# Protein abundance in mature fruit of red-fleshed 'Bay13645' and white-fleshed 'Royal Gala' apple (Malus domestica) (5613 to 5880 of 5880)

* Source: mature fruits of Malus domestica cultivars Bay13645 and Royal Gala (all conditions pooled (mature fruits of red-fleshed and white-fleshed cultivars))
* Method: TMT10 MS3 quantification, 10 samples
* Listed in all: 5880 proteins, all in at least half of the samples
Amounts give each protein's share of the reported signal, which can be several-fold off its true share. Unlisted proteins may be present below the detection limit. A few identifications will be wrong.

Rank	Symbol	Accession	Name	Share (ppm)	Seen in
5613	DVH24_041961	A0A498IUZ5	Uncharacterized protein	1.5	10/10
5614	DVH24_025704	A0A498KFZ8	Acyl-CoA-binding domain-containing protein 4	1.5	10/10
5615	DVH24_034868	A0A498IHF8	Peptidase M20 dimerisation domain-containing protein	1.5	10/10
5616	DVH24_020568	A0A498J9P2	Pre-mRNA-processing protein 40A	1.5	10/10
5617	DVH24_002658	A0A498K346	RNA helicase	1.5	10/10
5618	DVH24_029603	A0A498HY28	RRM domain-containing protein	1.5	10/10
5619	DVH24_038540	A0A498KA79	Helicase ATP-binding domain-containing protein	1.5	10/10
5620	DVH24_001103	A0A498JYB3	Uncharacterized protein	1.5	10/10
5621	DVH24_009704	A0A498JTH6	START domain-containing protein	1.5	10/10
5622	ycf4	A0A223A9T4	Photosystem I assembly protein Ycf4	1.5	10/10
5623	DVH24_031122	A0A498HCM2	glucose-6-phosphate 1-epimerase	1.5	10/10
5624	DVH24_012047	A0A498HTZ4	Chalcone synthase	1.5	10/10
5625	DVH24_011590	A0A498JVQ2	DUF4408 domain-containing protein	1.4	10/10
5626	DVH24_022909	A0A498KST7	mannosyl-glycoprotein endo-beta-N-acetylglucosaminidase	1.4	10/10
5627	DVH24_008519	A0A498JJC2	Purple acid phosphatase	1.4	10/10
5628	DVH24_035007	A0A498IDT1	Uncharacterized protein	1.4	9/10
5629	DVH24_005164	A0A498IDK3	F-box domain-containing protein	1.4	10/10
5630	DVH24_020126	A0A498JBA8	diphthine methyl ester synthase	1.4	10/10
5631	DVH24_012043	A0A498HN38	Methyltransferase	1.4	10/10
5632	DVH24_030406	A0A498K5A0	Ankyrin repeat domain-containing protein	1.4	10/10
5633	DVH24_018013	A0A498KF89	Golgin candidate 1	1.4	10/10
5634	DVH24_028750	A0A498IVM0	Rho GDP-dissociation inhibitor 1	1.4	10/10
5635	DVH24_028067	A0A498HAR7	RRM domain-containing protein	1.4	10/10
5636	DVH24_001872	A0A498I852	COP1-interacting protein 7	1.4	8/10
5637	DVH24_000990	A0A498JZZ8	Major facilitator superfamily (MFS) profile domain-containing protein	1.4	10/10
5638	DVH24_002154	A0A498I560	Peroxidase	1.4	8/10
5639	DVH24_034706	A0A498IXA2	Uncharacterized protein	1.4	10/10
5640	DVH24_039072	A0A498KBD0	Protein ecdysoneless homolog	1.4	10/10
5641	DVH24_022953	A0A498KKW9	Nucleoporin Nup88	1.4	10/10
5642	DVH24_014344	A0A498IR67	C2 and GRAM domain-containing protein	1.4	10/10
5643	DVH24_041838	A0A498IP67	Anaphase-promoting complex subunit 4-like WD40 domain-containing protein	1.4	10/10
5644	DVH24_017312	A0A498ISN8	Uncharacterized protein	1.4	10/10
5645	DVH24_036253	A0A498IIM9	DUF538 domain-containing protein	1.4	10/10
5646	DVH24_008734	A0A498JKY2	MalT-like TPR region domain-containing protein	1.4	10/10
5647	DVH24_038209	A0A498KDN7	DNA-directed RNA polymerases I and III subunit RPAC1	1.4	10/10
5648	DVH24_042021	A0A498IV52	Uncharacterized protein	1.4	10/10
5649	DVH24_002868	A0A498K3M0	STAS domain-containing protein	1.4	10/10
5650	DVH24_039285	A0A498HVW2	CG-1 domain-containing protein	1.3	10/10
5651	NPF5.42	A0A3G5BLT7	Nitrate transporter 1/peptide transporter family protein	1.3	10/10
5652	DVH24_009975	A0A498JQD5	HECT-type E3 ubiquitin transferase	1.3	10/10
5653	DVH24_006158	A0A498IJA5	Uncharacterized protein	1.3	10/10
5654	DVH24_042219	A0A498IXU1	K Homology domain-containing protein	1.3	8/10
5655	DVH24_023125	A0A498KPF7	WRKY domain-containing protein	1.3	10/10
5656	DVH24_007928	A0A498JI72	MINDY deubiquitinase domain-containing protein	1.3	10/10
5657	DVH24_012723	A0A498HQB7	Smr domain-containing protein	1.3	10/10
5658	DVH24_000992	A0A498K0E6	Histidine protein methyltransferase 1 homolog	1.3	10/10
5659	DVH24_033516	A0A498JAX6	MADS-box domain-containing protein	1.3	10/10
5660	DVH24_022353	A0A498KJ55	RRM domain-containing protein	1.3	10/10
5661	DVH24_001587	A0A498K6P9	GST N-terminal domain-containing protein	1.3	10/10
5662	DVH24_025502	A0A498HS76	J domain-containing protein	1.3	10/10
5663	DVH24_017337	A0A498IVY4	Myb/SANT-like DNA-binding domain-containing protein	1.3	10/10
5664	DVH24_006995	A0A498HFF1	Pectate lyase superfamily protein domain-containing protein	1.3	10/10
5665	DVH24_040976	A0A498IA70	SHSP domain-containing protein	1.3	8/10
5666	DVH24_000446	A0A498J2N8	Germin-like protein	1.3	7/10
5667	DVH24_003214	A0A498IH54	ABC-type xenobiotic transporter	1.3	10/10
5668	DVH24_017320	A0A498IVN5	Uncharacterized protein	1.3	10/10
5669	DVH24_010714	A0A498JR19	RRM domain-containing protein	1.3	10/10
5670	DVH24_026472	A0A498KIU3	RRM domain-containing protein	1.3	9/10
5671	DVH24_026763	A0A498K9F3	E3 ubiquitin-protein ligase	1.2	10/10
5672	DVH24_031610	A0A498J640	Threonylcarbamoyl-AMP synthase	1.2	10/10
5673	DVH24_030611	A0A498JXK3	BZIP domain-containing protein	1.2	9/10
5674	DVH24_005970	A0A498INV4	Cupin type-1 domain-containing protein	1.2	7/10
5675	DVH24_024878	A0A498JMW3	protein-serine/threonine phosphatase	1.2	10/10
5676	DVH24_031160	A0A498HHI3	Magnesium transporter	1.2	10/10
5677	DVH24_037428	A0A498HH45	ABC transporter domain-containing protein	1.2	10/10
5678	DVH24_027353	A0A498IQF8	J domain-containing protein	1.2	10/10
5679	DVH24_020623	A0A498J808	CUE domain-containing protein	1.2	10/10
5680	DVH24_007459	A0A498HMR1	AB hydrolase-1 domain-containing protein	1.2	10/10
5681	DVH24_001102	A0A498K0Q6	DUF4005 domain-containing protein	1.2	10/10
5682	DVH24_009723	A0A498JUL8	Uncharacterized protein	1.2	10/10
5683	DVH24_000378	A0A498IZC4	RRM domain-containing protein	1.2	6/10
5684	DVH24_012236	A0A498HRI6	Plastid lipid-associated protein/fibrillin conserved domain-containing protein	1.1	8/10
5685	DVH24_008526	A0A498JLV0	AAA+ ATPase domain-containing protein	1.1	10/10
5686	DVH24_017664	A0A498KJ62	Expansin-like EG45 domain-containing protein	1.1	8/10
5687	DVH24_024599	A0A498JIV2	Pectinesterase inhibitor domain-containing protein	1.1	10/10
5688	DVH24_022612	A0A498KL67	Fe2OG dioxygenase domain-containing protein	1.1	10/10
5689	DVH24_027720	A0A498HEW0	Pectinesterase	1.1	9/10
5690	DVH24_037688	A0A498J2I8	CP-type G domain-containing protein	1.1	10/10
5691	DVH24_024489	A0A498JIM1	Transmembrane protein 135 N-terminal domain-containing protein	1.1	10/10
5692	DVH24_008500	A0A498JKA7	THIF-type NAD/FAD binding fold domain-containing protein	1.1	10/10
5693	DVH24_020407	A0A498JBA0	DNA-directed RNA polymerase subunit beta	1.1	10/10
5694	DVH24_025192	A0A498HRB0	CRAL-TRIO domain-containing protein	1.1	10/10
5695	DVH24_020999	A0A498JA02	FAS1 domain-containing protein	1.1	9/10
5696	DVH24_008246	A0A498JL22	NAD(P)H-quinone oxidoreductase subunit S, chloroplastic	1.1	10/10
5697	DVH24_037124	A0A498HEY1	Cullin family profile domain-containing protein	1.1	10/10
5698	DVH24_028454	A0A498HG44	UDP-arabinopyranose mutase	1.1	7/10
5699	DVH24_016553	A0A498HX23	UPF3 domain-containing protein	1.1	10/10
5700	DVH24_000374	A0A498J245	Uncharacterized protein	1.1	10/10
5701	DVH24_001087	A0A498K5B5	Chitin-binding type-1 domain-containing protein	1	9/10
5702	DVH24_030430	A0A498JVL5	(S)-ureidoglycine aminohydrolase cupin domain-containing protein	1	8/10
5703	DVH24_021303	A0A498HYX5	Enoyl reductase (ER) domain-containing protein	1	8/10
5704	DVH24_001813	A0A498I8A4	Uncharacterized protein	1	10/10
5705	DVH24_020998	A0A498JAV4	Uncharacterized protein	1	9/10
5706	DVH24_012200	A0A498HM29	PsbP C-terminal domain-containing protein	1	10/10
5707	DVH24_033738	A0A498HN97	Pectate lyase	1	10/10
5708	CHTMA	E5LCK4	chitinase	1	10/10
5709	DVH24_022937	A0A498KUZ3	Uncharacterized protein	1	10/10
5710	DVH24_008629	A0A498JJL4	C3H1-type domain-containing protein	1	6/10
5711	DVH24_024571	A0A498JJ21	2-phosphoglycerate kinase	1	10/10
5712	DVH24_008718	A0A498JQU0	PX domain-containing protein	1	10/10
5713	DVH24_033911	A0A498KS70	Large ribosomal subunit protein uL29c	1	10/10
5714	DVH24_033317	A0A498JG98	Uncharacterized protein	1	7/10
5715	DVH24_019749	A0A498I5U7	UBA domain-containing protein	1	10/10
5716	DVH24_005011	A0A498IGH9	magnesium chelatase	1	9/10
5717	DVH24_029577	A0A498HTU0	RED-like N-terminal domain-containing protein	0.99	7/10
5718	DVH24_014911	A0A498K859	Uncharacterized protein	0.99	10/10
5719	DVH24_015686	A0A498HL88	Pterin-binding domain-containing protein	0.98	10/10
5720	DVH24_033735	A0A498HRV8	RRM domain-containing protein	0.98	9/10
5721	DVH24_013054	A0A498HRJ1	Uncharacterized protein	0.97	10/10
5722	DVH24_036933	A0A498IKT5	Prokaryotic-type class I peptide chain release factors domain-containing protein	0.97	10/10
5723	DVH24_031734	A0A498J431	F-box domain-containing protein	0.97	10/10
5724	DVH24_021223	A0A498HYP6	UDP-glucose 6-dehydrogenase	0.97	10/10
5725	DVH24_007273	A0A498HKU1	non-specific serine/threonine protein kinase	0.96	10/10
5726	DVH24_000342	A0A498J4F1	ABC-type xenobiotic transporter	0.96	10/10
5727	DVH24_032025	A0A498J2A8	Chlororespiratory reduction 7	0.96	8/10
5728	DVH24_025019	A0A498JJZ8	Autophagy-related protein 13 N-terminal domain-containing protein	0.95	7/10
5729	DVH24_035516	A0A498JAB8	Agenet domain-containing protein	0.94	10/10
5730	DVH24_006881	A0A498J6X1	glutathione-specific gamma-glutamylcyclotransferase	0.94	10/10
5731	DVH24_026118	A0A498KMR7	Leucine-rich repeat-containing N-terminal plant-type domain-containing protein	0.94	10/10
5732	DVH24_014327	A0A498IWD6	Phosphoglycerate mutase family protein	0.94	10/10
5733	DVH24_027427	A0A498HDC8	RecA family profile 1 domain-containing protein	0.93	10/10
5734	DVH24_028724	A0A498IYK0	Suppressor of forked domain-containing protein	0.93	9/10
5735	DVH24_003173	A0A498KB71	Brix domain-containing protein	0.93	10/10
5736	DVH24_010514	A0A498JQG5	RRM domain-containing protein	0.93	9/10
5737	DVH24_036029	A0A498JVX7	AT-hook motif nuclear-localized protein	0.92	7/10
5738	DVH24_023871	A0A498JH96	Calcineurin-like phosphoesterase domain-containing protein	0.92	10/10
5739	DVH24_026452	A0A498KIS4	RRM domain-containing protein	0.92	7/10
5740	DVH24_039221	A0A498KC58	C2H2-type domain-containing protein	0.91	9/10
5741	DVH24_032800	A0A498IMD1	Beta-glucosidase	0.9	9/10
5742	DVH24_035513	A0A498J4P1	RNA helicase	0.89	10/10
5743	DVH24_041482	A0A498IE16	Glutamine synthetase	0.89	9/10
5744	DVH24_001036	A0A498K644	Uncharacterized protein	0.88	10/10
5745	MEX	Q0GR04	Maltose transporter	0.88	10/10
5746	DVH24_037161	A0A498HJ11	AAA+ ATPase domain-containing protein	0.88	10/10
5747	DVH24_000277	A0A498IZH5	MMS19 nucleotide excision repair protein	0.88	10/10
5748	DVH24_002111	A0A498IBU5	Choline monooxygenase, chloroplastic	0.88	10/10
5749	DVH24_021072	A0A498J8D7	Phospholipase/carboxylesterase/thioesterase domain-containing protein	0.88	10/10
5750	DVH24_041524	A0A498IEJ3	glucose-1-phosphate adenylyltransferase	0.87	8/10
5751	DVH24_030497	A0A498JY31	Methyltransferase	0.87	10/10
5752	DVH24_037218	A0A498HGI7	Photosystem I assembly factor PSA3, chloroplastic	0.86	10/10
5753	DVH24_039948	A0A498I7N2	Peptidase S8/S53 domain-containing protein	0.86	10/10
5754	DVH24_006583	A0A498KD88	GIY-YIG domain-containing protein	0.86	10/10
5755	DVH24_001709	A0A498I9H4	Dymeclin	0.86	10/10
5756	DVH24_002840	A0A498KBB7	Pre-mRNA-splicing factor 18	0.85	9/10
5757	DVH24_039365	A0A498HW40	SAP domain-containing protein	0.84	8/10
5758	DVH24_025128	A0A498HQC9	GYF domain-containing protein	0.84	7/10
5759	DVH24_001740	A0A498I7N3	Protein kinase domain-containing protein	0.83	10/10
5760	DVH24_025180	A0A498HL87	Myb-like domain-containing protein	0.82	9/10
5761	DVH24_005635	A0A498IN32	ubiquitinyl hydrolase 1	0.82	9/10
5762	DVH24_000246	A0A498J243	Nuclear pore complex protein NUP35	0.81	7/10
5763	DVH24_032364	A0A498J5R5	Dirigent protein	0.81	8/10
5764	DVH24_010337	A0A498JWZ7	glucan endo-1,3-beta-D-glucosidase	0.81	8/10
5765	DVH24_004770	A0A498IBL9	non-specific serine/threonine protein kinase	0.8	10/10
5766	DVH24_015456	A0A498HKJ0	Uncharacterized protein	0.79	9/10
5767	DVH24_012960	A0A498HP96	Transmembrane and coiled-coil domain-containing protein 4-like	0.79	10/10
5768	DVH24_000231	A0A498J3Z1	DNA-directed RNA polymerase subunit beta	0.79	10/10
5769	DVH24_012730	A0A498HNK9	RING-type E3 ubiquitin transferase	0.78	10/10
5770	DVH24_041343	A0A498I9S5	PUM-HD domain-containing protein	0.76	10/10
5771	DVH24_029593	A0A498HY14	Subtilisin-like protease	0.76	10/10
5772	DVH24_039298	A0A498HY96	DUF4057 domain-containing protein	0.75	7/10
5773	DVH24_035628	A0A498JN37	Extra-large guanine nucleotide-binding protein 3	0.74	8/10
5774	DVH24_037139	A0A498HIN2	glucan endo-1,3-beta-D-glucosidase	0.73	9/10
5775	DVH24_009130	A0A498JNM6	H15 domain-containing protein	0.73	9/10
5776	DVH24_006476	A0A498KAH5	GED domain-containing protein	0.71	10/10
5777	DVH24_024388	A0A498JLD8	Laccase	0.71	9/10
5778	DVH24_000772	A0A498JZU8	CBF1-interacting co-repressor CIR N-terminal domain-containing protein	0.7	8/10
5779	DVH24_016420	A0A498HPY4	Peptidase S54 rhomboid domain-containing protein	0.7	10/10
5780	DVH24_030666	A0A498HH79	FAM192A/Fyv6 N-terminal domain-containing protein	0.7	10/10
5781	DVH24_012780	A0A498HNQ9	poly(A)-specific ribonuclease	0.7	10/10
5782	DVH24_031171	A0A498HBK5	Photosynthetic NDH subunit of subcomplex B 1, chloroplastic	0.7	9/10
5783	DVH24_029353	A0A498HXE1	rRNA methyltransferase 1, mitochondrial	0.7	9/10
5784	DVH24_038635	A0A498KA78	Expansin	0.7	9/10
5785	DVH24_033975	A0A498KNK4	C2 domain-containing protein	0.7	9/10
5786	AFS1	Q84LB2	(E,E)-alpha-farnesene synthase	0.69	7/10
5787	DVH24_021569	A0A498JXU2	Leucine-rich repeat-containing N-terminal plant-type domain-containing protein	0.69	9/10
5788	DVH24_000852	A0A498K024	DNA topoisomerase	0.69	9/10
5789	DVH24_006901	A0A498J6Z1	Delta-aminolevulinic acid dehydratase	0.69	9/10
5790	DHN10	A0A0N6YJL4	Dehydrin 10	0.68	7/10
5791	DVH24_039870	A0A498I4S6	Magnesium-protoporphyrin IX methyltransferase C-terminal domain-containing protein	0.68	10/10
5792	DVH24_018003	A0A498KF80	dolichyl-diphosphooligosaccharide--protein glycotransferase	0.67	10/10
5793	DVH24_029242	A0A498HZF0	J domain-containing protein	0.66	10/10
5794	DVH24_015286	A0A498K3E7	Uncharacterized protein	0.66	6/10
5795	DVH24_039021	A0A498KBL2	Alkaline/neutral invertase	0.65	10/10
5796	DVH24_017910	A0A498KE50	AAA+ ATPase domain-containing protein	0.64	10/10
5797	DVH24_030338	A0A498K2K7	DExH-box ATP-dependent RNA helicase DExH12-like	0.64	10/10
5798	DVH24_014201	A0A498JFK2	Exocyst complex component Sec10	0.63	10/10
5799	DVH24_039633	A0A498I623	BAT2 N-terminal domain-containing protein	0.62	10/10
5800	DVH24_027263	A0A498IQ69	Endoglucanase	0.61	9/10
5801	DVH24_021648	A0A498JXJ8	HTH OST-type domain-containing protein	0.6	9/10
5802	DVH24_029739	A0A498HTW0	Uncharacterized protein	0.59	10/10
5803	DVH24_030056	A0A498I0A9	BAT2 N-terminal domain-containing protein	0.59	6/10
5804	DVH24_001042	A0A498K0J3	Transcription factor PosF21	0.59	7/10
5805	DVH24_010087	A0A498JWA0	Phospholipid/glycerol acyltransferase domain-containing protein	0.58	9/10
5806	DVH24_010593	A0A498JR67	Rho termination factor-like N-terminal domain-containing protein	0.57	10/10
5807	DVH24_015240	A0A498K2S8	Phosphoglycerate mutase-like protein AT74H	0.57	9/10
5808	DVH24_031249	A0A498HBT4	AB hydrolase-1 domain-containing protein	0.57	8/10
5809	DVH24_000769	A0A498K3L2	RING-type domain-containing protein	0.57	10/10
5810	DVH24_032613	A0A498J4Y0	RCC1-like domain-containing protein	0.57	10/10
5811	DVH24_003897	A0A498KBQ5	Uncharacterized protein	0.55	10/10
5812	DVH24_026589	A0A498K1L1	Phospholipid/glycerol acyltransferase domain-containing protein	0.55	8/10
5813	DVH24_033848	A0A498HNJ7	Bifunctional inhibitor/plant lipid transfer protein/seed storage helical domain-containing protein	0.54	8/10
5814	DVH24_032409	A0A498J857	Uncharacterized protein	0.54	8/10
5815	DVH24_024471	A0A498JIT5	Bromo domain-containing protein	0.54	8/10
5816	DVH24_028139	A0A498HDN4	TRAFD1/XAF1 zinc finger domain-containing protein	0.53	9/10
5817	DVH24_016670	A0A498HQM8	HECT-type E3 ubiquitin transferase	0.53	10/10
5818	DVH24_005491	A0A498KJ34	ATP-dependent RNA helicase	0.52	9/10
5819	DVH24_001764	A0A498I3Y4	Uncharacterized protein	0.52	9/10
5820	DVH24_007062	A0A498HEA8	RNase H type-1 domain-containing protein	0.52	10/10
5821	DVH24_022692	A0A498KLE3	Cleavage and polyadenylation specificity factor subunit 1	0.51	10/10
5822	DVH24_026994	A0A498IPP2	Actin-related protein 4	0.5	9/10
5823	DVH24_007733	A0A498JR44	SCP domain-containing protein	0.5	9/10
5824	DVH24_015335	A0A498K3K8	EF-hand domain-containing protein	0.49	10/10
5825	DVH24_031771	A0A498J598	carbonic anhydrase	0.48	8/10
5826	DVH24_021975	A0A498IYC6	Nucleoprotein TPR/MLP1 domain-containing protein	0.48	9/10
5827	DVH24_014943	A0A498K5Q1	Uncharacterized protein	0.48	9/10
5828	DVH24_042498	A0A498JFA8	Fibronectin type III-like domain-containing protein	0.48	9/10
5829	DVH24_011299	A0A498JYV6	RRM domain-containing protein	0.48	10/10
5830	DVH24_018495	A0A498KMB4	Uncharacterized protein	0.47	6/10
5831	DVH24_026902	A0A498IRV0	Bulb-type lectin domain-containing protein	0.47	8/10
5832	DVH24_030858	A0A498HGE3	Photosynthetic NDH subcomplex B 2	0.46	8/10
5833	DVH24_010283	A0A498JQA2	VOC domain-containing protein	0.46	7/10
5834	DVH24_035992	A0A498JU28	beta-fructofuranosidase	0.46	9/10
5835	DVH24_017570	A0A498KDB3	Enoyl reductase (ER) domain-containing protein	0.45	9/10
5836	DVH24_015961	A0A498JIQ9	Annexin	0.45	9/10
5837	DVH24_016122	A0A498JGP6	PI-PLC Y-box domain-containing protein	0.44	8/10
5838	DVH24_015358	A0A498K1G5	H15 domain-containing protein	0.43	8/10
5839	DVH24_022752	A0A498KLJ4	Branchpoint-bridging protein	0.43	9/10
5840	DVH24_041099	A0A498ICT1	Acyl-coenzyme A oxidase	0.41	6/10
5841	DVH24_017173	A0A498IS85	Tyrosinase copper-binding domain-containing protein	0.41	6/10
5842	DVH24_000433	A0A498J3E3	NAD(P)-binding domain-containing protein	0.41	9/10
5843	DVH24_004428	A0A498IEG1	Expansin	0.4	8/10
5844	DVH24_020222	A0A498J612	Uncharacterized protein	0.4	7/10
5845	DVH24_010888	A0A498JX86	CRAL-TRIO domain-containing protein	0.39	9/10
5846	DVH24_038083	A0A498K6B9	Peroxidase	0.38	7/10
5847	DVH24_000976	A0A498K5Y6	Protein FAM136A	0.37	8/10
5848	DVH24_030987	A0A498HEE4	tryptophan synthase	0.37	7/10
5849	DVH24_008067	A0A498JL44	rRNA N-glycosylase	0.37	9/10
5850	DVH24_031682	A0A498J3T3	Uncharacterized protein	0.37	9/10
5851	DVH24_035398	A0A498J919	Protein kinase domain-containing protein	0.37	8/10
5852	DVH24_037236	A0A498HHS9	PWWP domain-containing protein	0.36	10/10
5853	DVH24_010806	A0A498JZ74	mRNA decay factor PAT1 domain-containing protein	0.36	7/10
5854	DVH24_031811	A0A498J5D9	Gibberellin-regulated protein 14	0.34	8/10
5855	DVH24_024424	A0A498JGR7	Potassium transporter	0.32	8/10
5856	DVH24_017685	A0A498KJY1	Ubiquitin-like domain-containing protein	0.32	6/10
5857	DVH24_038100	A0A498K8W9	PRLI-interacting factor A	0.32	8/10
5858	DVH24_009048	A0A498JRT0	Uncharacterized protein	0.32	8/10
5859	DVH24_024254	A0A498JGB3	Uncharacterized protein	0.3	8/10
5860	DVH24_011337	A0A498JZV2	GBF-interacting protein 1 N-terminal domain-containing protein	0.29	6/10
5861	DVH24_015728	A0A498HI01	Ubiquinol oxidase	0.28	8/10
5862	DVH24_029626	A0A498HZ73	Lethal giant larvae (Lgl)-like C-terminal domain-containing protein	0.26	6/10
5863	DVH24_016767	A0A498HWK0	Phytocyanin domain-containing protein	0.25	5/10
5864	DVH24_012243	A0A498HNU5	FAS1 domain-containing protein	0.24	7/10
5865	DVH24_011882	A0A498JAW2	Non-specific lipid-transfer protein	0.24	6/10
5866	DVH24_000631	A0A498J591	23 kDa jasmonate-induced protein-like	0.24	6/10
5867	DVH24_034004	A0A498KP71	ABC transporter domain-containing protein	0.22	8/10
5868	DVH24_019944	A0A498I0B7	Pectate lyase superfamily protein domain-containing protein	0.21	8/10
5869	DVH24_031476	A0A498HJJ9	2Fe-2S ferredoxin-type domain-containing protein	0.21	7/10
5870	DVH24_038389	A0A498KED5	Exocyst subunit Exo70 family protein	0.19	8/10
5871	DVH24_034708	A0A498IWU4	Peptidase C1A papain C-terminal domain-containing protein	0.19	6/10
5872	DVH24_010763	A0A498JRN8	HSF-type DNA-binding domain-containing protein	0.18	6/10
5873	DVH24_007038	A0A498HIR3	Carotenoid cleavage dioxygenase 4	0.18	6/10
5874	DVH24_017177	A0A498IVH3	Tyrosinase copper-binding domain-containing protein	0.14	5/10
5875	DVH24_032023	A0A498J3B4	Carboxypeptidase	0.12	6/10
5876	DVH24_020244	A0A498JCW1	Uncharacterized protein	0.12	7/10
5877	DVH24_023303	A0A498KTV3	Autophagy-related protein 13 N-terminal domain-containing protein	0.11	5/10
5878	DVH24_030323	A0A498K7W4	Leucine-rich repeat-containing N-terminal plant-type domain-containing protein	0.1	5/10
5879	DVH24_022649	A0A498KS40	Subtilisin-like protease fibronectin type-III domain-containing protein	0.096	5/10
5880	DVH24_039720	A0A498I4C7	Cysteine proteinase	0.079	5/10